phosphatidylethanolamine-binding protein 1 (XP_017283278.1), Kryptolebias marmoratus

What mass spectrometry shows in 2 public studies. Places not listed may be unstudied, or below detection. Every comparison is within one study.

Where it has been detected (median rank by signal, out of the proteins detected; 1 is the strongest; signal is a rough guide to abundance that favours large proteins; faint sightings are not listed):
brain  #230 of 810 (1 study)
forebrain  #320 of 1200 (1 study)
liver  #450 of 800 (1 study)